**Chlorocebus sabaeus ATP6AP1 – ATPase H+ transporting accessory protein 1 [A0A0D9RYR3]**

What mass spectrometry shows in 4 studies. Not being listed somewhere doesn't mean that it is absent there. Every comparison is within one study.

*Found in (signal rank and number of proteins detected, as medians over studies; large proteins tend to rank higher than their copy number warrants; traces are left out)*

  COS-7 cells [#2300 of 7900 (1 study)]
  Vero E6 cells (Chlorocebus sabaeus with Severe acute respiratory syndrome coronavirus 2) [#2500 of 4400 (3 studies, 1500 to 3400)]
  Vero E6 cells [#3500 of 6100 (1 study)]